Eucommiol

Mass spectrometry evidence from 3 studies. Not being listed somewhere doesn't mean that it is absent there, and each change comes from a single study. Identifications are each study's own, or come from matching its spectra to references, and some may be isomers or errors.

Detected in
mother bulb (Corydalis yanhusuo)	1 study
son bulb (Corydalis yanhusuo)	1 study
fruit (Eriobotrya japonica)	1 study
fruit (Prunus armeniaca)	1 study

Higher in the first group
mother bulbs of field-grown Corydalis yanhusuo; maturity period vs expansion period: 2.4-fold (n=3)
son bulbs of field-grown Corydalis yanhusuo; maturity period vs expansion period: 2.9-fold (n=3)